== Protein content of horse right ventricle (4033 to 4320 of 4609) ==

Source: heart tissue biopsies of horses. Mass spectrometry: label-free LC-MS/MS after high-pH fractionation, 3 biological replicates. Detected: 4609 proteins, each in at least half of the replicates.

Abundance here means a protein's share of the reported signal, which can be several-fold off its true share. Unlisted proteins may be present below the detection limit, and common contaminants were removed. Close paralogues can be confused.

rank	gene	description	amount (ppm)	found in
4033	METAP1	methionyl aminopeptidase 1	3	2/3
4034	SYT1	synaptotagmin I	3	2/3
4035	FASTKD2	FAST kinase domains 2	3	3/3
4036	UFSP2	UFM1-specific peptidase 2	3	2/3
4037	CDKN1B	cyclin-dependent kinase inhibitor 1B (p27, Kip1)	3	3/3
4038	N4BP1	NEDD4 binding protein 1	3	3/3
4039	RGMB	repulsive guidance molecule family member b	3	3/3
4040	THBS3	thrombospondin 3	3	2/3
4041	ENSECAG00000016754	Uncharacterized protein	3	3/3
4042	R3HDM2	Uncharacterized protein	3	3/3
4043	WDFY1	WD repeat and FYVE domain containing 1	2.9	3/3
4044	NCOA5	nuclear receptor coactivator 5	2.9	3/3
4045	CSTF1	cleavage stimulation factor, 3 pre-RNA, subunit 1, 50kDa	2.9	3/3
4046	DPH5	diphthamide biosynthesis 5	2.9	3/3
4047	LRRC39	leucine rich repeat containing 39	2.9	3/3
4048	RABL6	RAB, member RAS oncogene family-like 6	2.9	3/3
4049	SMAD2	Uncharacterized protein	2.9	2/3
4050	ENSECAG00000002337	Uncharacterized protein	2.9	3/3
4051	RPAP1	RNA polymerase II associated protein 1	2.9	3/3
4052	DAD1	defender against cell death 1	2.9	3/3
4053	AGFG2	ArfGAP with FG repeats 2	2.9	3/3
4054	ST3GAL6	ST3 beta-galactoside alpha-2,3-sialyltransferase 6	2.9	3/3
4055	SCAF8	SR-related CTD-associated factor 8	2.9	3/3
4056	FAM96B	Equus caballus family with sequence similarity 96, member B (FAM96B), mRNA.	2.9	3/3
4057	MAN2C1	mannosidase, alpha, class 2C, member 1	2.9	2/3
4058	RCC1	regulator of chromosome condensation 1	2.9	3/3
4059	SLC39A14	solute carrier family 39 (zinc transporter), member 14	2.9	3/3
4060	CMPK2	cytidine monophosphate (UMP-CMP) kinase 2, mitochondrial	2.9	2/3
4061	FKBP1B	FK506 binding protein 1B, 12.6 kDa	2.9	2/3
4062	TXNRD3	Uncharacterized protein	2.9	3/3
4063	WASF3	WAS protein family, member 3	2.9	3/3
4064	URM1	ubiquitin related modifier 1	2.8	3/3
4065	FNBP1	formin binding protein 1	2.8	3/3
4066	ADD2	adducin 2 (beta)	2.8	3/3
4067	DTX3L	deltex 3 like, E3 ubiquitin ligase	2.8	3/3
4068	C19orf54	chromosome 19 open reading frame 54	2.8	2/3
4069	CFP	complement factor properdin	2.8	2/3
4070	RNF207	ring finger protein 207	2.8	3/3
4071	CLIP2	CAP-GLY domain containing linker protein 2	2.8	3/3
4072	JAM3	junctional adhesion molecule 3	2.8	3/3
4073	P3H1	leucine proline-enriched proteoglycan (leprecan) 1	2.8	3/3
4074	C11orf54	chromosome 11 open reading frame 54	2.8	3/3
4075	PPFIBP2	PTPRF interacting protein, binding protein 2 (liprin beta 2)	2.8	3/3
4076	RBKS	ribokinase	2.8	2/3
4077	ENSECAG00000014887	Uncharacterized protein	2.8	2/3
4078	C6orf108	2-deoxynucleoside 5-phosphate N-hydrolase 1	2.8	3/3
4079	RBM24	RNA binding motif protein 24	2.8	3/3
4080	TIMM17B	translocase of inner mitochondrial membrane 17 homolog B (yeast)	2.7	2/3
4081	GXYLT1	glucoside xylosyltransferase 1	2.7	2/3
4082	THOC7	Uncharacterized protein	2.7	3/3
4083	EPHA4	EPH receptor A4	2.7	2/3
4084	NME4	NME/NM23 nucleoside diphosphate kinase 4	2.7	3/3
4085	RAB28	RAB28, member RAS oncogene family	2.7	2/3
4086	PHKG2	phosphorylase kinase, gamma 2 (testis)	2.7	3/3
4087	ARFGEF2	ADP-ribosylation factor guanine nucleotide-exchange factor 2 (brefeldin A-inhibited)	2.7	3/3
4088	CSF1R	Equus caballus colony stimulating factor 1 receptor (CSF1R), mRNA.	2.7	2/3
4089	NXN	nucleoredoxin	2.7	2/3
4090	KIAA1468		2.7	3/3
4091	KANK2	KN motif and ankyrin repeat domains 2	2.7	2/3
4092	ACP6	acid phosphatase 6, lysophosphatidic	2.7	2/3
4093	FBXO3	F-box protein 3	2.7	2/3
4094	CAMKK2	calcium/calmodulin-dependent protein kinase kinase 2, beta	2.7	3/3
4095	VPS18	vacuolar protein sorting 18 homolog (S. cerevisiae)	2.7	3/3
4096	ITCH	itchy E3 ubiquitin protein ligase	2.7	3/3
4097	RAB3D	RAB3D, member RAS oncogene family	2.7	2/3
4098	PAPSS1	3-phosphoadenosine 5-phosphosulfate synthase 1	2.7	3/3
4099	PRRC2B	proline-rich coiled-coil 2B	2.7	2/3
4100	PDE4D	phosphodiesterase 4D, cAMP-specific	2.7	2/3
4101	SERPINE2	serpin peptidase inhibitor, clade E (nexin, plasminogen activator inhibitor type 1), member 2	2.7	3/3
4102	TEX2	testis expressed 2	2.6	2/3
4103	TAP2	Uncharacterized protein	2.6	3/3
4104	TOMM7	translocase of outer mitochondrial membrane 7 homolog (yeast)	2.6	3/3
4105	LIN7B	lin-7 homolog B (C. elegans)	2.6	3/3
4106	SLC9A3R1	solute carrier family 9, subfamily A (NHE3, cation proton antiporter 3), member 3 regulator 1	2.6	3/3
4107	ACSL3	acyl-CoA synthetase long-chain family member 3	2.6	2/3
4108	BTD	biotinidase	2.6	2/3
4109	BIRC2	baculoviral IAP repeat containing 2	2.6	2/3
4110	NADSYN1	NAD synthetase 1	2.6	3/3
4111	RBMS2	RNA binding motif, single stranded interacting protein 2	2.6	2/3
4112	VEZT	vezatin, adherens junctions transmembrane protein	2.6	3/3
4113	RAF1	Uncharacterized protein	2.6	3/3
4114	IMPDH1	IMP (inosine 5-monophosphate) dehydrogenase 1	2.6	3/3
4115	DIS3	DIS3 exosome endoribonuclease and 3-5 exoribonuclease	2.6	3/3
4116	TWF1	twinfilin actin-binding protein 1	2.6	3/3
4117	CFHR5	Uncharacterized protein	2.6	2/3
4118	GOLGA1	golgin A1	2.6	3/3
4119	ADGRL2	latrophilin-2 precursor	2.6	3/3
4120	ERO1B	ERO1-like beta (S. cerevisiae)	2.6	3/3
4121	IRF3	interferon regulatory factor 3	2.6	2/3
4122	GAR1	GAR1 ribonucleoprotein	2.6	3/3
4123	RIPK2	receptor-interacting serine-threonine kinase 2	2.6	3/3
4124	SNUPN	snurportin 1	2.6	3/3
4125	ATP8A1	ATPase, aminophospholipid transporter (APLT), class I, type 8A, member 1	2.6	3/3
4126	IFI35	interferon-induced protein 35	2.6	3/3
4127	CCDC12	coiled-coil domain containing 12	2.6	3/3
4128	HEXIM1	hexamethylene bis-acetamide inducible 1	2.6	3/3
4129	TES	testis derived transcript (3 LIM domains)	2.5	3/3
4130	LDAH	chromosome 2 open reading frame 43	2.5	2/3
4131	RUFY1	RUN and FYVE domain containing 1	2.5	3/3
4132	WDR7	WD repeat domain 7	2.5	3/3
4133	APBB1IP	amyloid beta (A4) precursor protein-binding, family B, member 1 interacting protein	2.5	2/3
4134	MTERF2	Equus caballus MTERF domain containing 3 (MTERFD3), mRNA.	2.5	2/3
4135	EPM2A	epilepsy, progressive myoclonus type 2A, Lafora disease (laforin)	2.5	2/3
4136	NEDD4L	neural precursor cell expressed, developmentally down-regulated 4-like, E3 ubiquitin protein ligase	2.5	2/3
4137	ALS2	amyotrophic lateral sclerosis 2 (juvenile)	2.5	3/3
4138	FAM120C	family with sequence similarity 120C	2.5	3/3
4139	AMPH	amphiphysin	2.5	3/3
4140	CHM	choroideremia (Rab escort protein 1)	2.5	3/3
4141	NT5C3B	5-nucleotidase, cytosolic IIIB	2.5	3/3
4142	SEPHS2	Equus caballus selenophosphate synthetase 2 (SEPHS2), mRNA.	2.5	2/3
4143	LLGL1	lethal giant larvae homolog 1 (Drosophila)	2.5	3/3
4144	BAG1	BCL2-associated athanogene	2.5	2/3
4145	IRF2BPL	interferon regulatory factor 2 binding protein-like	2.5	3/3
4146	TBC1D1	TBC1 (tre-2/USP6, BUB2, cdc16) domain family, member 1	2.5	3/3
4147	TM9SF2	transmembrane 9 superfamily member 2	2.5	2/3
4148	ECATH-2	Equus caballus myeloid cathelicidin 2 (ECATH-2), mRNA.	2.5	2/3
4149	ENSECAG00000019130	Uncharacterized protein	2.5	2/3
4150	TRAPPC9	trafficking protein particle complex 9	2.5	2/3
4151	PRPF4B	pre-mRNA processing factor 4B	2.5	3/3
4152	ELN	elastin	2.5	3/3
4153	CNPY4	canopy FGF signaling regulator 4	2.5	2/3
4154	VAMP8	vesicle-associated membrane protein 8	2.5	3/3
4155	HSD17B7	hydroxysteroid (17-beta) dehydrogenase 7	2.5	3/3
4156	SDHAF3	ACN9 homolog (S. cerevisiae)	2.5	2/3
4157	PLCG2	phospholipase C, gamma 2 (phosphatidylinositol-specific)	2.5	2/3
4158	C2orf76	chromosome 2 open reading frame 76	2.5	2/3
4159	WASHC5		2.4	2/3
4160	GPM6A	glycoprotein M6A	2.4	3/3
4161	DYNLL1	dynein, light chain, LC8-type 1	2.4	2/3
4162	POGLUT1	protein O-glucosyltransferase 1	2.4	2/3
4163	DDX19B	Uncharacterized protein	2.4	3/3
4164	PYCARD	Uncharacterized protein	2.4	3/3
4165	DLGAP4	discs, large (Drosophila) homolog-associated protein 4	2.4	2/3
4166	ENSECAG00000004069	Uncharacterized protein	2.4	2/3
4167	HAGHL	hydroxyacylglutathione hydrolase-like	2.4	2/3
4168	DR1	down-regulator of transcription 1, TBP-binding (negative cofactor 2)	2.4	2/3
4169	MAPK8	mitogen-activated protein kinase 8	2.4	3/3
4170	EFNB1	ephrin-B1	2.4	3/3
4171	PIK3C3	phosphatidylinositol 3-kinase, catalytic subunit type 3	2.4	3/3
4172	RAB4A	RAB4A, member RAS oncogene family	2.4	3/3
4173	SMCR8	Smith-Magenis syndrome chromosome region, candidate 8	2.4	3/3
4174	NUDT15	nudix (nucleoside diphosphate linked moiety X)-type motif 15	2.4	2/3
4175	DHPS	deoxyhypusine synthase	2.4	3/3
4176	GVIN1	Uncharacterized protein	2.4	3/3
4177	KIAA1109		2.4	3/3
4178	UFSP1	UFM1-specific peptidase 1 (non-functional)	2.4	3/3
4179	RPA3	replication protein A3, 14kDa	2.4	3/3
4180	MRM2	FtsJ RNA methyltransferase homolog 2 (E. coli)	2.4	3/3
4181	GRAMD4	GRAM domain containing 4	2.4	2/3
4182	UBXN7	UBX domain protein 7	2.3	3/3
4183	SLC7A6OS	solute carrier family 7, member 6 opposite strand	2.3	3/3
4184	RRM2B	ribonucleotide reductase M2 B (TP53 inducible)	2.3	3/3
4185	CXorf38	chromosome X open reading frame 38	2.3	2/3
4186	TRMT5	tRNA methyltransferase 5	2.3	3/3
4187	ARHGAP29	Rho GTPase activating protein 29	2.3	2/3
4188	JPT1	hematological and neurological expressed 1	2.3	2/3
4189	ENSECAG00000008091	mortality factor 4 like 1	2.3	2/3
4190	PLCD3	phospholipase C, delta 3	2.3	3/3
4191	PIH1D1	PIH1 domain containing 1	2.3	2/3
4192	PPP6R1	protein phosphatase 6, regulatory subunit 1	2.3	3/3
4193	SEC24B	SEC24 family member B	2.3	3/3
4194	AP4M1	adaptor-related protein complex 4, mu 1 subunit	2.3	3/3
4195	C18orf25	chromosome 18 open reading frame 25	2.3	3/3
4196	TRAPPC13	trafficking protein particle complex 13	2.3	3/3
4197	ARL6	ADP-ribosylation factor-like 6	2.3	3/3
4198	NUP88	nucleoporin 88kDa	2.3	3/3
4199	PCDHB16	protocadherin beta 16	2.3	2/3
4200	PARP16	poly (ADP-ribose) polymerase family, member 16	2.3	3/3
4201	ANTXR1	anthrax toxin receptor 1	2.3	2/3
4202	PHGDH	phosphoglycerate dehydrogenase	2.3	2/3
4203	TRAPPC11	trafficking protein particle complex 11	2.3	3/3
4204	FRYL	FRY-like	2.2	3/3
4205	ENSECAG00000006311	Uncharacterized protein	2.2	3/3
4206	DNAJC9	DnaJ (Hsp40) homolog, subfamily C, member 9	2.2	3/3
4207	VPS50	coiled-coil domain containing 132	2.2	3/3
4208	POLR2J	polymerase (RNA) II (DNA directed) polypeptide J, 13.3kDa	2.2	3/3
4209	DMXL1	Dmx-like 1	2.2	3/3
4210	GYG2	glycogenin 2	2.2	3/3
4211	SDC4	syndecan 4	2.2	2/3
4212	MAPK8IP3	mitogen-activated protein kinase 8 interacting protein 3	2.2	2/3
4213	PTK7	protein tyrosine kinase 7	2.2	3/3
4214	UNC45A	unc-45 homolog A (C. elegans)	2.2	2/3
4215	RALGAPA1	Ral GTPase activating protein, alpha subunit 1 (catalytic)	2.2	3/3
4216	FCHO2	FCH domain only 2	2.2	3/3
4217	OSGEPL1	O-sialoglycoprotein endopeptidase-like 1	2.2	2/3
4218	EXOSC1	exosome component 1	2.2	2/3
4219	TMEM9B	TMEM9 domain family, member B	2.2	3/3
4220	NDE1	nudE neurodevelopment protein 1	2.2	3/3
4221	TRIM3	tripartite motif containing 3	2.2	3/3
4222	MPZ	Equus caballus myelin protein zero (MPZ), mRNA.	2.2	2/3
4223	FAM122A	family with sequence similarity 122A	2.2	3/3
4224	RING1	ring finger protein 1	2.2	3/3
4225	IPO4	importin 4	2.2	3/3
4226	ATXN3	Uncharacterized protein	2.2	3/3
4227	TP53BP2	tumor protein p53 binding protein 2	2.2	2/3
4228	ERAP2	endoplasmic reticulum aminopeptidase 2	2.2	3/3
4229	ENSECAG00000018562	Biogenesis of lysosome-related organelles complex 1 subunit 6	2.1	2/3
4230	SEPSECS	Sep (O-phosphoserine) tRNA:Sec (selenocysteine) tRNA synthase	2.1	3/3
4231	CRABP1	cellular retinoic acid binding protein 1	2.1	2/3
4232	TMEM41B	transmembrane protein 41B	2.1	3/3
4233	SIRPA	Uncharacterized protein	2.1	2/3
4234	ABI2	abl-interactor 2	2.1	2/3
4235	STX1B	syntaxin 1B	2.1	2/3
4236	MARK2	MAP/microtubule affinity-regulating kinase 2	2.1	3/3
4237	MAST2	microtubule associated serine/threonine kinase 2	2.1	3/3
4238	CBX5	Chromobox protein-like protein 5-like protein	2.1	2/3
4239	COL21A1	collagen, type XXI, alpha 1	2.1	2/3
4240	MEF2D	myocyte enhancer factor 2D	2.1	2/3
4241	KHDRBS3	KH domain containing, RNA binding, signal transduction associated 3	2.1	3/3
4242	GABPA	GA binding protein transcription factor, alpha subunit 60kDa	2.1	3/3
4243	CDK6	cyclin-dependent kinase 6	2.1	2/3
4244	EIF1AD	eukaryotic translation initiation factor 1A domain containing	2.1	3/3
4245	ARMCX2	armadillo repeat containing, X-linked 2	2.1	2/3
4246	PAWR	PRKC, apoptosis, WT1, regulator	2.1	2/3
4247	RENBP	renin binding protein	2	3/3
4248	RECQL	RecQ helicase-like	2	2/3
4249	MKL2	MKL/myocardin-like 2	2	3/3
4250	ENSECAG00000012973	Coronin	2	3/3
4251	RSL1D1	ribosomal L1 domain containing 1	2	3/3
4252	CYP20A1	cytochrome P450, family 20, subfamily A, polypeptide 1	2	3/3
4253	TBX20		2	3/3
4254	PPP4R1	protein phosphatase 4, regulatory subunit 1	2	3/3
4255	CNOT4	CCR4-NOT transcription complex, subunit 4	2	3/3
4256	CADM3	cell adhesion molecule 3	2	3/3
4257	LPAR1	lysophosphatidic acid receptor 1	2	2/3
4258	C1orf27	chromosome 1 open reading frame 27	2	2/3
4259	PCMTD1	protein-L-isoaspartate (D-aspartate) O-methyltransferase domain containing 1	2	2/3
4260	MIOS	missing oocyte, meiosis regulator, homolog (Drosophila)	2	2/3
4261	ERGIC2	ERGIC and golgi 2	2	2/3
4262	RAC2	ras-related C3 botulinum toxin substrate 2 (rho family, small GTP binding protein Rac2)	2	3/3
4263	ERAL1	Era-like 12S mitochondrial rRNA chaperone 1	2	3/3
4264	FSTL1	follistatin-like 1	2	3/3
4265	KIAA0391	Uncharacterized protein	2	2/3
4266	GAS7	growth arrest-specific 7	2	3/3
4267	NISCH	nischarin	2	2/3
4268	RAPGEF2	Rap guanine nucleotide exchange factor (GEF) 2	2	3/3
4269	CD2BP2	CD2 (cytoplasmic tail) binding protein 2	2	3/3
4270	NOSTRIN	nitric oxide synthase trafficking	2	2/3
4271	ENPP6	ectonucleotide pyrophosphatase/phosphodiesterase 6	2	2/3
4272	MXRA5	matrix-remodelling associated 5	2	3/3
4273	PAK4	p21 protein (Cdc42/Rac)-activated kinase 4	1.9	3/3
4274	ADCK1	aarF domain containing kinase 1	1.9	3/3
4275	QRICH1	glutamine-rich 1	1.9	3/3
4276	MAP2K6	mitogen-activated protein kinase kinase 6	1.9	3/3
4277	FKBP7	FK506 binding protein 7	1.9	2/3
4278	ENSECAG00000015487	lymphocyte-specific protein 1	1.9	3/3
4279	PCMTD2	protein-L-isoaspartate (D-aspartate) O-methyltransferase domain containing 2	1.9	3/3
4280	SEC61B	Sec61 beta subunit	1.9	2/3
4281	HMGA1	high mobility group AT-hook 1	1.9	2/3
4282	TCOF1	Treacher Collins-Franceschetti syndrome 1	1.9	3/3
4283	TRAF6	TNF receptor-associated factor 6, E3 ubiquitin protein ligase	1.9	3/3
4284	C1R	complement component 1, r subcomponent	1.9	2/3
4285	PPIG	peptidylprolyl isomerase G (cyclophilin G)	1.9	3/3
4286	CTNNBL1	catenin, beta like 1	1.9	3/3
4287	MED29	mediator complex subunit 29	1.9	3/3
4288	ADAMTSL4	ADAMTS-like 4	1.9	3/3
4289	PLEKHA5	pleckstrin homology domain containing, family A member 5	1.9	3/3
4290	MAP4K4	mitogen-activated protein kinase kinase kinase kinase 4	1.9	2/3
4291	COMMD6	COMM domain containing 6	1.9	2/3
4292	TMEM55B	transmembrane protein 55B	1.9	3/3
4293	TENM2	Uncharacterized protein	1.9	2/3
4294	PLXNA2	plexin A2	1.9	2/3
4295	PTPN2	protein tyrosine phosphatase, non-receptor type 2	1.9	3/3
4296	PRRC1	proline-rich coiled-coil 1	1.9	3/3
4297	TMBIM6	Bax inhibitor 1-like protein	1.9	2/3
4298	PITPNM2	phosphatidylinositol transfer protein, membrane-associated 2	1.9	3/3
4299	C16orf58	chromosome 16 open reading frame 58	1.9	3/3
4300	TSR2	TSR2, 20S rRNA accumulation, homolog (S. cerevisiae)	1.9	2/3
4301	TRMU	tRNA 5-methylaminomethyl-2-thiouridylate methyltransferase	1.9	2/3
4302	UBE2G2	ubiquitin-conjugating enzyme E2G 2	1.8	2/3
4303	ANKZF1	ankyrin repeat and zinc finger domain containing 1	1.8	3/3
4304	NFYC	nuclear transcription factor Y, gamma	1.8	2/3
4305	LYRM2	LYR motif-containing protein 2-like protein	1.8	3/3
4306	GORASP1	golgi reassembly stacking protein 1, 65kDa	1.8	2/3
4307	YIF1B	Yip1 interacting factor homolog B (S. cerevisiae)	1.8	2/3
4308	TRPT1	tRNA phosphotransferase 1	1.8	2/3
4309	OVCA2	ovarian tumor suppressor candidate 2	1.8	3/3
4310	RASA1	Uncharacterized protein	1.8	3/3
4311	ULK3	unc-51 like kinase 3	1.8	2/3
4312	RBM15	RNA binding motif protein 15	1.8	3/3
4313	CDK17	cyclin-dependent kinase 17	1.8	3/3
4314	TPK1	thiamin pyrophosphokinase 1	1.8	2/3
4315	SIL1	SIL1 nucleotide exchange factor	1.8	2/3
4316	EHBP1	EH domain binding protein 1	1.8	3/3
4317	KLHDC4	kelch domain containing 4	1.8	3/3
4318	ATP1B2	ATPase, Na+/K+ transporting, beta 2 polypeptide	1.8	2/3
4319	SPATS2L	spermatogenesis associated, serine-rich 2-like	1.8	2/3
4320	CYTH1	cytohesin 1	1.8	2/3